**PI 14:1_18:0**

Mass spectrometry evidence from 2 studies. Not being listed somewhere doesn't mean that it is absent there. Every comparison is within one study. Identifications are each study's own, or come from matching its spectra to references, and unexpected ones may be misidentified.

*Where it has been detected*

17CM98 cells (Canis lupus familiaris): 1 study
Abram cells (Canis lupus familiaris): 1 study
Angus cells (Canis lupus familiaris): 1 study
Bliley cells (Canis lupus familiaris): 1 study
CML10C2 cells (Canis lupus familiaris): 1 study
CML6M cells (Canis lupus familiaris): 1 study
CMT12 cells (Canis lupus familiaris): 1 study
CMT27 cells (Canis lupus familiaris): 1 study
CTAC cells (Canis lupus familiaris): 1 study
Cindy-HSA cells (Canis lupus familiaris): 1 study
D17 cells (Canis lupus familiaris): 1 study
DH82 cells (Canis lupus familiaris): 1 study
Gracie cells (Canis lupus familiaris): 1 study
HMPOS cells (Canis lupus familiaris): 1 study
Jones cells (Canis lupus familiaris): 1 study
Kinsey cells (Canis lupus familiaris): 1 study
Nike cells (Canis lupus familiaris): 1 study
OS24 cells (Canis lupus familiaris): 1 study
OSA8 cells (Canis lupus familiaris): 1 study
PARKS cells (Canis lupus familiaris): 1 study
SB cells (Canis lupus familiaris): 1 study
STSA-1 cells (Canis lupus familiaris): 1 study
Tyler1 cells (Canis lupus familiaris): 1 study
Tyler2 cells (Canis lupus familiaris): 1 study
Yamane cells (Canis lupus familiaris): 1 study
bone marrow-derived macrophages (Mus musculus): 1 study

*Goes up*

LPS plus IFNγ vs untreated, in bone marrow-derived macrophages from mice: 15× (n=4)

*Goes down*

hippuric acid pre-treatment vs none, both stimulated with LPS plus IFNγ, in bone marrow-derived macrophages from mice: 1.5× (n=4)